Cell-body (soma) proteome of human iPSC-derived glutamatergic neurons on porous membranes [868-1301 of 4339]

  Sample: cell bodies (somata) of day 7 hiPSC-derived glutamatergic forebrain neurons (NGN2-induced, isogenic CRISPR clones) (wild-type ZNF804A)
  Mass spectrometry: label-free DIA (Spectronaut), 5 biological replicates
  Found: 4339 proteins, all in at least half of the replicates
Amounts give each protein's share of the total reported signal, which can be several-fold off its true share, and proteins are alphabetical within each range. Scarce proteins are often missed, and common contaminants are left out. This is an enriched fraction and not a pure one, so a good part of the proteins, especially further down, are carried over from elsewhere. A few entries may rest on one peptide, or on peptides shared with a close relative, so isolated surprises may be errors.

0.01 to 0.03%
  AARS1
  AASS
  ACACA
  ACADVL
  ACBD3
  ACP2
  ACTA1
  ACTN1
  ADAM22
  ADAR
  ADSL
  AGK
  AHSA1
  AIMP1
  AIMP2
  AK3
  ALDH18A1
  ALDH4A1
  ALDOC
  ANXA7
  AP1B1
  AP1G1
  AP2A1
  AP2A2
  APEH
  ARID1A
  ARID3A
  ARMCX3
  ARPC3
  ASMTL
  ASNS
  ATAD1
  ATAD3A
  ATAT1
  ATL1
  ATP1A1
  ATP2B1
  ATP6AP1
  ATP6V0A1
  ATP6V1E1
  ATP6V1H
  ATP8A1
  ATRIP
  ATXN10
  ATXN2L
  B4DLN1 cDNA FLJ60124, highly similar to Mitochondrial dicarboxylate carrier
  BAG6
  BTF3L4
  CACNA2D1
  CADPS
  CAPZA1
  CASP3
  CBX1
  CDC5L
  CDK11B
  CDK5
  CELF3
  CEND1
  CFDP1
  CHAMP1
  CIAPIN1
  CKMT1A
  CLASP1
  CLPTM1
  CNPY2
  CNTN1
  COPB1
  COPE
  COPG1
  COPG2
  COPS6
  CORO1B
  COX6C
  COX7A2
  CPNE1
  CPSF3
  CSTF2
  CSTF3
  CTBP2
  CTPS1
  CTSB
  CTSC
  CUL3
  CXADR
  CYB5R1
  CYFIP1
  DACH1
  DCAKD
  DCTN4
  DDX19B
  DDX21
  DDX23
  DDX42
  DEK
  DES
  DHRS7
  DIABLO
  DNAJA2
  DNAJC10
  DNAJC8
  DNM2
  DPP3
  DRAP1
  DSTN
  DTD1
  DYNLL2
  EBF1
  EBP
  ECHS1
  EDC4
  EDF1
  EEF1E1
  EIF2S2
  EIF3C
  EIF3D
  EIF3G
  EIF3J
  EIF5
  EIF5A2
  EIF5B
  ELOB
  EMC1
  EPHX1
  ERLIN2
  ETF1
  EXOSC5
  FADS2
  FAM98B
  FARP1
  FDFT1
  FIP1L1
  FKBP3
  FLOT2
  FTL
  FUBP3
  FXR2
  G3BP1
  G3BP2
  GBA1
  GCA
  GDAP1
  GDI1
  GLB1
  GLS
  GNA11
  GNAI3
  GNAQ
  GNG2
  GNL3
  GNPDA1
  GPD2
  GPRIN3
  GPS1
  GRSF1
  GSK3B
  GSPT1
  GSR
  GSTP1
  HDGFL2
  HDGFL3
  HDLBP
  HEXB
  HINT1
  HMGB2
  HNRNPF
  HNRNPH2
  HRC
  HSD17B12
  HSPA12A
  HSPH1
  HUWE1
  IDI1
  IK
  INO80
  INPP5F
  IPO9
  JUP
  KARS1
  KDM1A
  KIF2A
  KLC4
  KPNA2
  KRT18
  LAMA2
  LAMP2
  LAMTOR3
  LAP3
  LARP1
  LASP1
  LDB3
  LIN7C
  LIPA
  LMNA
  LONP1
  LRP1
  LRRC40
  LSM12
  LSM4
  LUC7L2
  MACF1
  MANF
  MAP1S
  MAP2K2
  MAPK1
  MCTS1
  MDGA1
  MED24
  MESD
  MICAL1
  MOGS
  MPP2
  MSI2
  MT-ATP6
  MTDH
  MTHFD1L
  MTHFD2
  MVD
  MYADM
  MYDGF
  MYG1
  MYO18A
  MYO1B
  MYOD1
  NAA15
  NACAD
  NAMPT
  NAP1L1
  NAPA
  NCBP2
  NCDN
  NCOA5
  NDRG4
  NDUFA10
  NDUFA5
  NDUFB10
  NDUFS3
  NDUFS8
  NDUFV1
  NECAP1
  NFASC
  NIPSNAP2
  NOLC1
  NOP58
  NR6A1
  NSDHL
  NSFL1C
  NSUN2
  NUCB1
  NUP107
  NUP133
  NUP205
  NUP98
  OGT
  OLA1
  OPA1
  OXCT1
  OXSR1
  PABPN1
  PALD1
  PCDH11X/PCDH11Y
  PCMT1
  PDCD6IP
  PDHX
  PELP1
  PFDN2
  PFN2
  PGAM5
  PGM2L1
  PHF6
  PIP4P2
  PNPT1
  POLA1
  POLR2A
  POP7
  POR
  PPA1
  PPA2
  PPIL1
  PPP1R7
  PPP1R8
  PPP2R1A
  PPP2R3A
  PPP3CB
  PPP4R3A
  PRAF2
  PRCC
  PRDX4
  PRPF4
  PRXL2A
  PSMB3
  PSMB5
  PSMD7
  PSME3
  PSMF1
  PTBP1
  PTGES3
  PTK2
  PTPA
  QDPR
  RAB10
  RAB18
  RAB5A
  RAD50
  RANBP2
  RANBP3
  RB1CC1
  RBFOX2
  RBM15
  RBM17
  RBM25
  RBM26
  RBM3
  RCC1
  RCN2
  RDH11
  RETREG2
  RNF2
  RNPS1
  RO60
  RPL10
  RPL14
  RPL18
  RPL23
  RPL29
  RPL35
  RPL36
  RPL6
  RPLP1
  RPS10
  RPS23
  RPS24
  RPS27L
  RSL1D1
  RTCA
  RTN3
  SAR1A
  SARM1
  SART3
  SBDS
  SBF2
  SCAF8
  SCFD1
  SCRN1
  SDHA
  SEC11A
  SEC23A
  SEC61A1
  SEC61B
  SEPHS1
  SEPTIN11
  SEPTIN6
  SF1
  SF3B4
  SLC25A11
  SLC25A22
  SLC25A6
  SMARCA4
  SMARCB1
  SMARCD1
  SMARCE1
  SMC3
  SMCHD1
  SMURF1
  SNCB
  SNRPA
  SNRPGP15/SNRPG
  SNX1
  SNX3
  SPTBN2
  SRP14
  SRP9
  SRPRB
  STAM
  STAU1
  STRBP
  STS
  STT3A
  STX1B
  SUGP2
  SUMO1P1/SUMO1
  SUPT5H
  TBCA
  TBCB
  TCAF1
  TCEA1
  TCOF1
  TFAP2D
  TFRC
  TGFBRAP1
  TIMM44
  TIMM50
  TM9SF3
  TM9SF4
  TMED10
  TMEM33
  TMEM70
  TMPRSS9
  TNKS1BP1
  TNPO1
  TOMM70
  TOP1
  TPM1
  TPR
  TPT1
  TRIM2
  TRMT10C
  TUBB4A
  TXNDC17
  UBA3
  UBAP2L
  UBE2I
  UBE2M
  UBE3A
  UBQLN1
  UBTF
  UCHL5
  UFD1
  USO1
  USP10
  VAT1L
  VBP1
  VPS29
  VPS4B
  WDR77
  XPNPEP1
  XPO1
  XPO5
  YTHDF3
  ZMPSTE24
  ZNF326
  ZNF428
  ZNF512
  ZNF768
  ZRANB2